Plasmodium falciparum PF3D7_1411100.1 Uncharacterized protein

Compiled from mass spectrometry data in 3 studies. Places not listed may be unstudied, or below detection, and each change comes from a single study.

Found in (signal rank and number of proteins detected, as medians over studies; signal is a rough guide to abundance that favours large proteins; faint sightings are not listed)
• gametocytes  #2100 of 4300 (1 study)
• cultured cells  #2200 of 3800 (2 studies, 1900 to 2400)
• asexual blood stage (Plasmodium falciparum with Homo sapiens)  #3100 of 5900 (1 study)